Title: Protein content of atherosclerotic arterial tissue from wild-type mice in a bilirubin-deficiency study (rows 1–221 of 665)

Biliverdin reductase A (BVRA) converts biliverdin, a product of heme breakdown, into bilirubin, and blood bilirubin levels are inversely associated with cardiovascular disease. This study examined atherosclerotic plaque in mice carrying wild-type or mutant Bvra to ask whether bilirubin deficiency makes plaques less stable. This page describes the proteins in arterial tissue from the wild-type animals.

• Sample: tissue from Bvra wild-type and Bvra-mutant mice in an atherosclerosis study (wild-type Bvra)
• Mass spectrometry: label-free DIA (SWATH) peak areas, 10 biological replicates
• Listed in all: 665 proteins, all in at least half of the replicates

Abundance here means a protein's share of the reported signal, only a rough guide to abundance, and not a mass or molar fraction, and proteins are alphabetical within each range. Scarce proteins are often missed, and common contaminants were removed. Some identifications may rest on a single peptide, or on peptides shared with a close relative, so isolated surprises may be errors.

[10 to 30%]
{"gene": "Hbb-bs", "description": "Beta-globin"}

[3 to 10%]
{"gene": "Alb", "protein": "Albumin"}
{"gene": "Hba", "protein": "Hemoglobin subunit alpha"}
{"gene": "Hist1h2bp", "protein": "Histone H2B type 1-P"}
{"gene": "Vim", "protein": "Vimentin"}

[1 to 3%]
{"gene": "Actb", "description": "Actin, cytoplasmic 1"}
{"gene": "Ahnak", "description": "AHNAK nucleoprotein"}
{"gene": "Eef1a1", "description": "Elongation factor 1-alpha 1"}
{"gene": "H3-3a", "description": "Histone H3.3"}
{"gene": "H4c1", "description": "Histone H4"}
{"gene": "Lum", "description": "Lumican"}
{"gene": "Srrm2", "description": "Serine/arginine repetitive matrix protein 2"}
{"gene": "Tf", "description": "Serotransferrin"}

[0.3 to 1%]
{"gene": "Acta2", "protein": "Actin, aortic smooth muscle"}
{"gene": "Aldoa", "protein": "Fructose-bisphosphate aldolase A"}
{"gene": "Anxa2", "protein": "Annexin A2"}
{"gene": "Anxa5", "protein": "Annexin A5"}
{"gene": "Apoa4", "protein": "Apolipoprotein A-IV"}
{"gene": "Atp5f1a", "protein": "ATP synthase F(1) complex subunit alpha, mitochondrial"}
{"gene": "Atp5f1b", "protein": "ATP synthase F(1) complex catalytic subunit beta, mitochondrial"}
{"gene": "Calm3", "protein": "Calmodulin-3"}
{"gene": "Calr", "protein": "Calreticulin"}
{"gene": "Col6a3", "protein": "Collagen alpha-3(VI) chain"}
{"gene": "Ctsd", "protein": "Cathepsin D"}
{"gene": "Fabp4", "protein": "Fatty acid-binding protein, adipocyte"}
{"gene": "Flna", "protein": "Filamin-A"}
{"gene": "Fn1", "protein": "Fibronectin"}
{"gene": "Ftl1", "protein": "Ferritin light chain 1"}
{"gene": "Gapdh", "protein": "Glyceraldehyde-3-phosphate dehydrogenase"}
{"gene": "H2ax", "protein": "Histone H2AX"}
{"gene": "Hspa5", "protein": "Endoplasmic reticulum chaperone BiP"}
{"gene": "Hspa8", "protein": "Heat shock cognate 71 kDa protein"}
{"gene": "Ighm", "protein": "Immunoglobulin heavy constant mu"}
{"gene": "Ldha", "protein": "L-lactate dehydrogenase A chain"}
{"gene": "Lgals1", "protein": "Galectin-1"}
{"gene": "Lmna", "protein": "Prelamin-A/C"}
{"gene": "Myh9", "protein": "Myosin-9"}
{"gene": "Myl6", "protein": "Myosin light polypeptide 6"}
{"gene": "P4hb", "protein": "Protein disulfide-isomerase"}
{"gene": "Pdia3", "protein": "Protein disulfide-isomerase A3"}
{"gene": "Pfn1", "protein": "Profilin-1"}
{"gene": "Pkm", "protein": "Pyruvate kinase PKM"}
{"gene": "Ppia", "protein": "Peptidyl-prolyl cis-trans isomerase A"}
{"gene": "Prdx1", "protein": "Peroxiredoxin-1"}
{"gene": "Pzp", "protein": "Pregnancy zone protein"}
{"gene": "S100a9", "protein": "Protein S100-A9"}
{"gene": "Tagln", "protein": "Transgelin"}
{"gene": "Tagln2", "protein": "Transgelin-2"}
{"gene": "Ttr", "protein": "Transthyretin"}
{"gene": "Tuba1b", "protein": "Tubulin alpha-1B chain"}
{"gene": "Ubc", "protein": "Polyubiquitin-C"}
{"gene": "Vcl", "protein": "Vinculin"}

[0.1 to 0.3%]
{"gene": "Aldh2", "description": "Aldehyde dehydrogenase, mitochondrial"}
{"gene": "Anxa1", "description": "Annexin A1"}
{"gene": "Anxa6", "description": "Annexin A6"}
{"gene": "Apoa1", "description": "Apolipoprotein A-I"}
{"gene": "Arhgdia", "description": "Rho GDP-dissociation inhibitor 1"}
{"gene": "Bgn", "description": "Biglycan"}
{"gene": "Ca3", "description": "Carbonic anhydrase 3"}
{"gene": "Cavin1", "description": "Caveolae-associated protein 1"}
{"gene": "Cfl1", "description": "Cofilin-1"}
{"gene": "Cltc", "description": "Clathrin heavy chain 1"}
{"gene": "Col14a1", "description": "Collagen alpha-1(XIV) chain"}
{"gene": "Crip1", "description": "Cysteine-rich protein 1"}
{"gene": "Ctsb", "description": "Cathepsin B"}
{"gene": "Dstn", "description": "Destrin"}
{"gene": "Eef2", "description": "Elongation factor 2"}
{"gene": "Eno1", "description": "Alpha-enolase"}
{"gene": "Fabp3", "description": "Fatty acid-binding protein, heart"}
{"gene": "Fbln5", "description": "Fibulin-5"}
{"gene": "Fga", "description": "Fibrinogen alpha chain"}
{"gene": "Fgb", "description": "Fibrinogen beta chain"}
{"gene": "Fgg", "description": "Fibrinogen gamma chain"}
{"gene": "Fhl1", "description": "Four and a half LIM domains protein 1"}
{"gene": "Gc", "description": "Vitamin D-binding protein"}
{"gene": "Gsn", "description": "Gelsolin"}
{"gene": "Hnrnpa2b1", "description": "Heterogeneous nuclear ribonucleoproteins A2/B1"}
{"gene": "Hnrnpk", "description": "Heterogeneous nuclear ribonucleoprotein K"}
{"gene": "Hsp90ab1", "description": "Heat shock protein HSP 90-beta"}
{"gene": "Hsp90b1", "description": "Endoplasmin"}
{"gene": "Hspg2", "description": "Basement membrane-specific heparan sulfate proteoglycan core protein"}
{"gene": "Ighg2b", "description": "Immunoglobulin heavy constant gamma 2B"}
{"gene": "Lcp1", "description": "Plastin-2"}
{"gene": "Mb", "description": "Myoglobin"}
{"gene": "Mdh1", "description": "Malate dehydrogenase, cytoplasmic"}
{"gene": "Mdh2", "description": "Malate dehydrogenase, mitochondrial"}
{"gene": "Msn", "description": "Moesin"}
{"gene": "Myh11", "description": "Myosin-11"}
{"gene": "Ogn", "description": "Mimecan"}
{"gene": "Pgk1", "description": "Phosphoglycerate kinase 1"}
{"gene": "Postn", "description": "Periostin"}
{"gene": "Prdx2", "description": "Peroxiredoxin-2"}
{"gene": "Prdx5", "description": "Peroxiredoxin-5, mitochondrial"}
{"gene": "Prelp", "description": "Prolargin"}
{"gene": "Ptms", "description": "Parathymosin"}
{"gene": "Rps25", "description": "Small ribosomal subunit protein eS25"}
{"gene": "S100a6", "description": "Protein S100-A6"}
{"gene": "Serpina3k", "description": "Serine protease inhibitor A3K"}
{"gene": "Serpinh1", "description": "Serpin H1"}
{"gene": "Sod1", "description": "Superoxide dismutase [Cu-Zn]"}
{"gene": "Sptan1", "description": "Spectrin alpha chain, non-erythrocytic 1"}
{"gene": "Tkt", "description": "Transketolase"}
{"gene": "Tln1", "description": "Talin-1"}
{"gene": "Tmsb4x", "description": "Thymosin beta-4"}
{"gene": "Tpi1", "description": "Triosephosphate isomerase"}
{"gene": "Tpm1", "description": "Tropomyosin alpha-1 chain"}
{"gene": "Tpm4", "description": "Tropomyosin alpha-4 chain"}
{"gene": "Txn", "description": "Thioredoxin"}
{"gene": "Ywhaz", "description": "14-3-3 protein zeta/delta"}

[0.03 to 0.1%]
{"gene_name": "A0A1Y7VKY1", "description": ""}
{"gene_name": "Aco2", "description": "Aconitate hydratase, mitochondrial"}
{"gene_name": "Actn1", "description": "Alpha-actinin-1"}
{"gene_name": "Ahsg", "description": "Alpha-2-HS-glycoprotein"}
{"gene_name": "Ak1", "description": "Adenylate kinase isoenzyme 1"}
{"gene_name": "Akr1b1", "description": "Aldo-keto reductase family 1 member B1"}
{"gene_name": "Anpep", "description": "Aminopeptidase N"}
{"gene_name": "Anxa3", "description": "Annexin A3"}
{"gene_name": "Apoc1", "description": "Apolipoprotein C-I"}
{"gene_name": "Arpc4", "description": "Actin-related protein 2/3 complex subunit 4"}
{"gene_name": "Atp5po", "description": "ATP synthase peripheral stalk subunit OSCP, mitochondrial"}
{"gene_name": "Atp6v1a", "description": "V-type proton ATPase catalytic subunit A"}
{"gene_name": "Blvrb", "description": "Flavin reductase (NADPH)"}
{"gene_name": "C3", "description": "Complement C3"}
{"gene_name": "Ca2", "description": "Carbonic anhydrase 2"}
{"gene_name": "Cald1", "description": "Caldesmon 1"}
{"gene_name": "Calu", "description": "Calumenin"}
{"gene_name": "Cap1", "description": "Adenylyl cyclase-associated protein 1"}
{"gene_name": "Capza2", "description": "F-actin-capping protein subunit alpha-2"}
{"gene_name": "Chil3", "description": "Chitinase-like protein 3"}
{"gene_name": "Ckb", "description": "Creatine kinase B-type"}
{"gene_name": "Clu", "description": "Clusterin"}
{"gene_name": "Cndp2", "description": "Cytosolic non-specific dipeptidase"}
{"gene_name": "Cnn1", "description": "Calponin-1"}
{"gene_name": "Col18a1", "description": "Collagen alpha-1(XVIII) chain"}
{"gene_name": "Cotl1", "description": "Coactosin-like protein"}
{"gene_name": "Cp", "description": "Ceruloplasmin"}
{"gene_name": "Csrp1", "description": "Cysteine and glycine-rich protein 1"}
{"gene_name": "Cycs", "description": "Cytochrome c, somatic"}
{"gene_name": "Dpysl2", "description": "Dihydropyrimidinase-related protein 2"}
{"gene_name": "Dpysl3", "description": "Dihydropyrimidinase-related protein 3"}
{"gene_name": "Eef1g", "description": "Elongation factor 1-gamma"}
{"gene_name": "Ehd2", "description": "EH domain-containing protein 2"}
{"gene_name": "Eif4a1", "description": "Eukaryotic initiation factor 4A-I"}
{"gene_name": "Eif5a", "description": "Eukaryotic translation initiation factor 5A-1"}
{"gene_name": "Eno3", "description": "Beta-enolase"}
{"gene_name": "Etfb", "description": "Electron transfer flavoprotein subunit beta"}
{"gene_name": "Fasn", "description": "Fatty acid synthase"}
{"gene_name": "Fth1", "description": "Ferritin heavy chain"}
{"gene_name": "Gdi2", "description": "Rab GDP dissociation inhibitor beta"}
{"gene_name": "Glud1", "description": "Glutamate dehydrogenase 1, mitochondrial"}
{"gene_name": "Gnb2", "description": "Guanine nucleotide-binding protein G(I)/G(S)/G(T) subunit beta-2"}
{"gene_name": "Gpi", "description": "Glucose-6-phosphate isomerase"}
{"gene_name": "Gstm1", "description": "Glutathione S-transferase Mu 1"}
{"gene_name": "H1-4", "description": "Histone H1.4"}
{"gene_name": "H1-5", "description": "Histone H1.5"}
{"gene_name": "H2az2", "description": "Histone H2A.V"}
{"gene_name": "Hadhb", "description": "Trifunctional enzyme subunit beta, mitochondrial"}
{"gene_name": "Hint1", "description": "Adenosine 5'-monophosphoramidase HINT1"}
{"gene_name": "Hnrnpc", "description": "Heterogeneous nuclear ribonucleoproteins C1/C2"}
{"gene_name": "Hpx", "description": "Hemopexin"}
{"gene_name": "Hspa1a", "description": "Heat shock 70 kDa protein 1A"}
{"gene_name": "Hspb1", "description": "Heat shock protein beta-1"}
{"gene_name": "Hspd1", "description": "60 kDa heat shock protein, mitochondrial"}
{"gene_name": "Hspe1", "description": "10 kDa heat shock protein, mitochondrial"}
{"gene_name": "Idh1", "description": "Isocitrate dehydrogenase [NADP] cytoplasmic"}
{"gene_name": "Ighg1", "description": "Ig gamma-1 chain C region, membrane-bound form"}
{"gene_name": "Ighg2c", "description": "Immunoglobulin heavy constant gamma 2C"}
{"gene_name": "Iqgap1", "description": "Ras GTPase-activating-like protein IQGAP1"}
{"gene_name": "Kng1", "description": "Kininogen-1"}
{"gene_name": "Lca5l", "description": "Lebercilin-like protein"}
{"gene_name": "Lgals3", "description": "Galectin-3"}
{"gene_name": "Lyz2", "description": "Lysozyme C-2"}
{"gene_name": "Mup15", "description": "Major urinary protein 15"}
{"gene_name": "Myl12b", "description": "Myosin regulatory light chain 12B"}
{"gene_name": "Myl9", "description": "Myosin regulatory light polypeptide 9"}
{"gene_name": "Ngp", "description": "Neutrophilic granule protein"}
{"gene_name": "Park7", "description": "Parkinson disease protein 7 homolog"}
{"gene_name": "Pdia6", "description": "Protein disulfide-isomerase A6"}
{"gene_name": "Pebp1", "description": "Phosphatidylethanolamine-binding protein 1"}
{"gene_name": "Pgam1", "description": "Phosphoglycerate mutase 1"}
{"gene_name": "Pgd", "description": "6-phosphogluconate dehydrogenase, decarboxylating"}
{"gene_name": "Plec", "description": "Plectin"}
{"gene_name": "Ppib", "description": "Peptidyl-prolyl cis-trans isomerase B"}
{"gene_name": "Prdx6", "description": "Peroxiredoxin-6"}
{"gene_name": "Prph", "description": "Peripherin"}
{"gene_name": "Pygm", "description": "Glycogen phosphorylase, muscle form"}
{"gene_name": "Rab11b", "description": "Ras-related protein Rab-11B"}
{"gene_name": "Rpl11", "description": "Large ribosomal subunit protein uL5"}
{"gene_name": "Rpl14", "description": "Large ribosomal subunit protein eL14"}
{"gene_name": "Rpl18", "description": "Large ribosomal subunit protein eL18"}
{"gene_name": "Rpl27a", "description": "Large ribosomal subunit protein uL15"}
{"gene_name": "Rpl6", "description": "Large ribosomal subunit protein eL6"}
{"gene_name": "Rpl7a", "description": "Large ribosomal subunit protein eL8"}
{"gene_name": "Rpl8", "description": "Large ribosomal subunit protein uL2"}
{"gene_name": "Rplp0", "description": "Large ribosomal subunit protein uL10"}
{"gene_name": "Rplp2", "description": "Large ribosomal subunit protein P2"}
{"gene_name": "Rps14", "description": "Small ribosomal subunit protein uS11"}
{"gene_name": "Rps16", "description": "Small ribosomal subunit protein uS9"}
{"gene_name": "Rps2", "description": "Small ribosomal subunit protein uS5"}
{"gene_name": "Rps28", "description": "Small ribosomal subunit protein eS28"}
{"gene_name": "Rps3a", "description": "Small ribosomal subunit protein eS1"}
{"gene_name": "Rps6", "description": "Small ribosomal subunit protein eS6"}
{"gene_name": "Rps7", "description": "Small ribosomal subunit protein eS7"}
{"gene_name": "Rpsa", "description": "Small ribosomal subunit protein uS2"}
{"gene_name": "S100a10", "description": "Protein S100-A10"}
{"gene_name": "S100a4", "description": "Protein S100-A4"}
{"gene_name": "Selenbp1", "description": "Methanethiol oxidase"}
{"gene_name": "Septin2", "description": "Septin-2"}
{"gene_name": "Serpina1d", "description": "Alpha-1-antitrypsin 1-4"}
{"gene_name": "Serpinb6", "description": "Serpin B6"}
{"gene_name": "Sncg", "description": "Gamma-synuclein"}
{"gene_name": "Sod3", "description": "Extracellular superoxide dismutase [Cu-Zn]"}
{"gene_name": "Sptbn1", "description": "Spectrin beta chain, non-erythrocytic 1"}
{"gene_name": "Thbs1", "description": "Thrombospondin-1"}
{"gene_name": "Tpm3-rs7", "description": "Tropomyosin 3, related sequence 7"}
{"gene_name": "Tubb4b", "description": "Tubulin beta-4B chain"}
{"gene_name": "Tubb5", "description": "Tubulin beta-5 chain"}
{"gene_name": "Vcp", "description": "Transitional endoplasmic reticulum ATPase"}
{"gene_name": "Ywhae", "description": "14-3-3 protein epsilon"}
{"gene_name": "Ywhag", "description": "14-3-3 protein gamma"}
{"gene_name": "Ywhah", "description": "14-3-3 protein eta"}

Blood proteins lead the list, with beta-globin, albumin and hemoglobin alpha on top, as expected for vascular tissue that holds blood. Vessel-wall markers such as vimentin, smooth-muscle actin, transgelin, lumican, fibronectin and collagen VI are prominent, together with S100-A9 and cathepsin D, which are typical of inflammatory cells in plaque.